== Homo sapiens CRYAB (Alpha-crystallin B chain) [P02511] (entries 1 to 218 of 654) ==

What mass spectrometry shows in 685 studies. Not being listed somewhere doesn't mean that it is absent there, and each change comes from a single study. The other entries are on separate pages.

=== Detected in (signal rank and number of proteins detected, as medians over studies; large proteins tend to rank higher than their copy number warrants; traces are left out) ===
- anterior lens capsule [rank 4 of 5500 (1 study)]
- lens [rank 3 of 880 (2 studies, 2 to 4)]
- right atrial appendage [rank 15 of 3900 (1 study)]
- vestibular schwannoma [rank 6 of 530 (1 study)]
- left ventricle [rank 20 of 5000 (5 studies, 13 to 51)]
- interventricular septum [rank 21 of 5400 (1 study)]
- left atrium [rank 24 of 5300 (1 study)]
- ReN-derived astrocytes [rank 16 of 2300 (1 study)]
- myocardium [rank 18 of 2800 (1 study)]
- heart left ventricle [rank 23 of 3100 (5 studies, 17 to 56)]
- right atrium [rank 36 of 5200 (2 studies, 31 to 40)]
- type 1 skeletal muscle fibers [rank 22 of 1900 (1 study)]
- brain [rank 40 of 4700 (5 studies, 10 to 180)]
- UMRC-2 cells [rank 30 of 2400 (1 study)]
- peripheral nerve [rank 13 of 450 (1 study)]
- glioblastoma tumor [rank 37 of 3100 (1 study)]
- soleus muscle [rank 46 of 4700 (2 studies, 41 to 50)]
- articular chondrocytes [rank 44 of 4000 (2 studies, 40 to 48)]
- medulloblastoma tumor [rank 64 of 8300 (1 study)]
- type 2 skeletal muscle fibers [rank 31 of 1900 (1 study)]
- CA1 region of hippocampus [rank 52 of 5300 (1 study)]
- cultured adipocytes [rank 56 of 6000 (1 study)]
- entorhinal cortex [rank 51 of 4800 (1 study)]
- right ventricle myocardium [rank 39 of 2600 (1 study)]
- heart [rank 40 of 2800 (5 studies, 8 to 130)]
- myoblasts (Homo sapiens with Zika virus) [rank 44 of 3300 (1 study)]
- white matter [rank 34 of 2000 (6 studies, 19 to 120)]
- left ventricle myocardium [rank 42 of 2700 (3 studies, 25 to 130)]
- perirhinal cortex [rank 59 of 4900 (1 study)]
- epiretinal membrane [rank 29 of 1200 (1 study)]
- glioblastoma [rank 51 of 3200 (7 studies, 15 to 2000)]
- skeletal muscle fibers [rank 42 of 2200 (7 studies, 35 to 160)]
- bone marrow mesenchymal stromal cells [rank 63 of 4800 (2 studies, 53 to 73)]
- subcutaneous adipose tissue [rank 50 of 3100 (4 studies, 32 to 81)]
- sensorimotor cortex [rank 54 of 3200 (1 study)]
- amygdala [rank 40 of 1700 (1 study)]
- hippocampus [rank 62 of 4100 (4 studies, 39 to 100)]
- middle temporal gyrus [rank 58 of 3200 (1 study)]
- muscle-tendon tissue [rank 56 of 3000 (1 study)]
- cardiac organoids [rank 75 of 5200 (2 studies, 66 to 84)]
- high-grade glioma [rank 63 of 3500 (2 studies, 18 to 110)]
- kidney cortex [rank 74 of 4600 (2 studies, 49 to 99)]
- trigeminal ganglion [rank 56 of 2300 (1 study)]
- synovial fibroblasts [rank 76 of 4100 (2 studies, 70 to 82)]
- skeletal muscle [rank 56 of 2100 (17 studies, middle half 31 to 74)]
- neural retina [rank 36 of 810 (1 study)]
- motor cortex [rank 76 of 3000 (1 study)]
- buccal epithelial cells [rank 30 of 440 (1 study)]
- cerebellum [rank 87 of 3700 (5 studies, 55 to 1400)]
- brain parenchyma [rank 35 of 570 (1 study)]
- UPMM2 cells [rank 88 of 3000 (1 study)]
- retina [rank 100 of 4100 (2 studies, 100 to 110)]
- cerebral cortex [rank 120 of 5500 (5 studies, 80 to 280)]
- stem cell-derived cardiomyocyte aggregates [rank 100 of 4000 (1 study)]
- kidney [rank 89 of 2700 (10 studies, middle half 55 to 130)]
- SK-MEL-239 cells [rank 120 of 4700 (1 study)]
- left atrial appendage [rank 84 of 2200 (1 study)]
- infrarenal aorta [rank 87 of 2300 (1 study)]
- occipital cortex [rank 110 of 3800 (1 study)]
- coronary artery smooth muscle cells [rank 110 of 3600 (2 studies, 73 to 160)]
- femoral artery [rank 120 of 3600 (1 study)]
- UPMM3 cells [rank 110 of 3200 (1 study)]
- iPSC-derived retinal pigment epithelium [rank 180 of 7600 (1 study)]
- visceral adipose tissue [rank 100 of 2300 (3 studies, 24 to 150)]
- inner limiting membrane [rank 55 of 670 (1 study)]
- U251 cells [rank 140 of 4500 (2 studies, 30 to 260)]
- frontal cortex [rank 130 of 3500 (6 studies, 54 to 680)]
- synovial membrane [rank 180 of 7000 (1 study)]
- skull bone marrow [rank 160 of 4300 (1 study)]
- craniopharyngioma [rank 140 of 3600 (1 study)]
- brainstem [rank 160 of 4000 (1 study)]
- substantia nigra [rank 140 of 3200 (4 studies, 29 to 370)]
- adipose-derived stem cells [rank 140 of 3100 (1 study)]
- temporal lobe [rank 160 of 3800 (1 study)]
- kidney tubules [rank 190 of 5000 (1 study)]
- iPSC-derived cardiomyocytes [rank 200 of 6000 (7 studies, 38 to 5600)]
- parietal cortex [rank 160 of 3700 (1 study)]
- amnion [rank 120 of 2100 (1 study)]
- lens capsule [rank 71 of 680 (2 studies, 30 to 110)]
- colon submucosa/wall [rank 160 of 3000 (1 study)]
- brain capillary [rank 56 of 390 (1 study)]
- skeletal muscle interstitial fluid [rank 57 of 380 (1 study)]
- ARPE-19 cells [rank 240 of 6600 (2 studies, 140 to 340)]
- organotypic epidermis [rank 250 of 6700 (1 study)]
- intervertebral disc [rank 110 of 1400 (1 study)]
- cartilage chondrocytes [rank 170 of 3100 (1 study)]
- iris [rank 170 of 2800 (1 study)]
- medulla oblongata [rank 180 of 2900 (1 study)]
- adipocytes [rank 200 of 3700 (2 studies, 48 to 350)]
- mitral valve [rank 150 of 1900 (2 studies, 67 to 230)]
- osteoblasts [rank 290 of 7100 (1 study)]
- brown adipocytes [rank 190 of 3100 (1 study)]
- thoracic aorta [rank 290 of 6800 (1 study)]
- mammary gland [rank 110 of 950 (1 study)]
- breast [rank 180 of 2600 (5 studies, 130 to 1000)]
- melanoma tumor [rank 180 of 2700 (1 study)]
- kidney tubulointerstitium [rank 310 of 6800 (1 study)]
- occipital artery [rank 250 of 4200 (1 study)]
- articular cartilage [rank 97 of 630 (3 studies, 93 to 300)]
- sural nerve [rank 120 of 920 (1 study)]
- tubulointerstitium [rank 150 of 1300 (1 study)]
- hepatic stellate cells [rank 340 of 6400 (1 study)]
- temporal cortex [rank 300 of 4800 (2 studies, 230 to 370)]
- coronary artery [rank 130 of 880 (1 study)]
- SNU-475 cells [rank 140 of 1000 (1 study)]
- skin tumor [rank 360 of 6500 (1 study)]
- dermal fibroblasts [rank 340 of 5300 (10 studies, middle half 260 to 440)]
- CaOV3 cells [rank 330 of 5000 (1 study)]
- kidney tubular epithelial cells [rank 450 of 9200 (1 study)]
- ocular surface [rank 190 of 1600 (1 study)]
- cerebral arteries [rank 97 of 430 (1 study)]
- hair shaft [rank 99 of 440 (3 studies, 51 to 110)]
- sputum [rank 210 of 1900 (2 studies, 120 to 310)]
- 1321N1 cells [rank 510 of 11000 (1 study)]
- anus [rank 250 of 2600 (1 study)]
- thyroid gland [rank 320 of 4000 (3 studies, 180 to 940)]
- temporal artery [rank 340 of 4200 (1 study)]
- myotubes [rank 260 of 2500 (3 studies, 170 to 660)]
- D283 Med cells [rank 510 of 9600 (1 study)]
- dental pulp [rank 150 of 870 (1 study)]
- umbilical artery [rank 120 of 500 (1 study)]
- carotid artery [rank 240 of 2200 (1 study)]
- outer annulus fibrosus [rank 210 of 1500 (1 study)]
- skin organoid epidermis [rank 450 of 7100 (1 study)]
- cerebellar cortex [rank 220 of 1500 (1 study)]
- palmar fascia [rank 72 of 160 (1 study)]
- patient-derived glioblastoma cells [rank 370 of 4100 (1 study)]
- diffuse intrinsic pontine glioma cells [rank 300 of 2600 (1 study)]
- melanoma [rank 510 of 7300 (3 studies, 170 to 710)]
- meninges [rank 320 of 2800 (2 studies, 270 to 370)]
- aortic smooth muscle cells [rank 440 of 5300 (1 study)]
- aortic valve [rank 390 of 3800 (1 study)]
- decidua [rank 280 of 1900 (1 study)]
- iPSC-derived astrocytes (Homo sapiens with JC polyomavirus) [rank 560 of 7600 (1 study)]
- skin fibroblasts [rank 410 of 4100 (8 studies, middle half 310 to 590)]
- cervix [rank 140 of 460 (1 study)]
- semen [rank 270 of 1800 (1 study)]
- carotid atherosclerotic plaque [rank 360 of 3000 (2 studies, 340 to 380)]
- Purkinje cells [rank 380 of 3400 (1 study)]
- thyroid [rank 290 of 1900 (3 studies, 180 to 370)]
- oral squamous cell carcinoma [rank 450 of 4600 (1 study)]
- olfactory bulb [rank 370 of 3000 (2 studies, 110 to 630)]
- head and neck squamous cell carcinoma tumor [rank 650 of 9200 (1 study)]
- dermis [rank 320 of 2300 (3 studies, 180 to 750)]
- podocytes [rank 350 of 2700 (2 studies, 240 to 460)]
- urinary bladder [rank 470 of 4600 (1 study)]
- ovarian carcinoma [rank 460 of 4400 (1 study)]
- nucleus pulposus [rank 210 of 830 (1 study)]
- retinal pigment epithelium [rank 610 of 7100 (1 study)]
- ERα-CALUX cells [rank 500 of 4700 (1 study)]
- inner annulus fibrosus [rank 230 of 970 (1 study)]
- OMM2.5 cells [rank 420 of 3400 (1 study)]
- uterosacral ligament [rank 220 of 870 (1 study)]
- NP/inner annulus fibrosus [rank 230 of 990 (1 study)]
- cardiac microtissue [rank 420 of 3300 (1 study)]
- saliva (microbial community with Homo sapiens) [rank 250 of 1100 (1 study)]
- gingiva [rank 280 of 1400 (1 study)]
- UPMD2 cells [rank 430 of 3200 (1 study)]
- lung microvascular endothelial cells [rank 520 of 4600 (1 study)]
- HFF-1 cells (Homo sapiens with Monkeypox virus) [rank 420 of 3000 (1 study)]
- iPSC-derived astrocytes [rank 650 of 6800 (3 studies, 580 to 880)]
- myoblasts [rank 410 of 2700 (2 studies, 48 to 780)]
- teratoma [rank 470 of 3400 (1 study)]
- renal proximal tubular epithelial cells (Homo sapiens with BK polyomavirus) [rank 700 of 7500 (1 study)]
- stratum corneum [rank 480 of 3500 (1 study)]
- astrocytes [rank 560 of 4800 (2 studies, 490 to 630)]
- meibomian gland carcinoma cells [rank 500 of 3800 (1 study)]
- intracranial artery [rank 170 of 420 (1 study)]
- tear fluid [rank 430 of 2700 (6 studies, 260 to 580)]
- Huh7 cells (Homo sapiens with Poliovirus) [rank 350 of 1800 (1 study)]
- renal proximal tubular epithelial cells [rank 720 of 7500 (1 study)]
- lymph node perfusate [rank 320 of 1500 (1 study)]
- glomeruli [rank 340 of 1600 (3 studies, 220 to 440)]
- skeletal muscle myotubes [rank 500 of 3400 (2 studies, 180 to 820)]
- gingival fibroblasts (Homo sapiens with Human alphaherpesvirus 1) [rank 620 of 5200 (1 study)]
- A-498 cells [rank 740 of 7400 (1 study)]
- RCC4 cells [rank 700 of 6300 (1 study)]
- low-grade serous ovarian carcinoma cell lines [rank 650 of 5500 (1 study)]
- glomerulus [rank 360 of 1600 (6 studies, 220 to 600)]
- prefrontal cortex [rank 360 of 1600 (3 studies, 110 to 460)]
- epidermis [rank 410 of 2100 (4 studies, 180 to 810)]
- OMM2.3 cells [rank 520 of 3300 (1 study)]
- skin [rank 390 of 1800 (17 studies, middle half 260 to 570)]
- colon [rank 550 of 3500 (8 studies, middle half 270 to 680)]
- KURAMOCHI cells [rank 680 of 5100 (1 study)]
- bronchial epithelial cells [rank 710 of 5500 (1 study)]
- IMR-90 cells [rank 830 of 7500 (1 study)]
- gingival crevicular fluid (Homo sapiens with microbial community) [rank 470 of 2500 (1 study)]
- sperm [rank 550 of 3300 (8 studies, middle half 330 to 640)]
- Huh7 cells (Homo sapiens with Zika virus) [rank 410 of 1800 (1 study)]
- limbal epithelial stem cells [rank 620 of 4100 (1 study)]
- sonicate fluid [rank 430 of 1900 (2 studies, 180 to 690)]
- pancreatic stellate cells [rank 330 of 1000 (1 study)]
- bronchial epithelial cells (Homo sapiens with Severe acute respiratory syndrome-related coronavirus) [rank 750 of 5400 (1 study)]
- meningioma [rank 410 of 1600 (2 studies, 250 to 570)]
- vitreous humor [rank 250 of 600 (4 studies, 37 to 420)]
- dentate gyrus [rank 730 of 4900 (1 study)]
- HFF-1 cells [rank 730 of 4700 (4 studies, 400 to 4200)]
- bone marrow-derived mesenchymal stromal cells [rank 270 of 650 (1 study)]
- epidermal keratinocytes [rank 540 of 2500 (2 studies, 140 to 940)]
- amniotic fluid cells [rank 510 of 2200 (2 studies, 91 to 930)]
- proximal tubular epithelial cells [rank 880 of 6400 (1 study)]
- seminal vesicle [rank 480 of 1800 (1 study)]
- paraganglioma [rank 660 of 3500 (1 study)]
- pancreatic stroma [rank 830 of 5300 (1 study)]
- hippocampal graft (Homo sapiens with Mus musculus) [rank 1000 of 7600 (1 study)]
- colon mucosa [rank 720 of 3700 (4 studies, 190 to 820)]
- appendix [rank 530 of 2000 (1 study)]
- medulloblastoma [rank 1000 of 7700 (2 studies, 56 to 2000)]
- placental villi [rank 670 of 3200 (1 study)]
- Huh7 cells (Homo sapiens with Dengue virus) [rank 510 of 1800 (1 study)]
- uterine fluid [rank 580 of 2400 (1 study)]
- LGG275 astrocytoma cells [rank 880 of 5300 (1 study)]
- prostate [rank 490 of 1600 (4 studies, 140 to 1600)]
- chorionic villi [rank 470 of 1500 (1 study)]
- cortex-derived Silk-Ovarioids [rank 300 of 580 (1 study)]
- dorsolateral prefrontal cortex [rank 670 of 2800 (1 study)]
- cartilage [rank 320 of 620 (1 study)]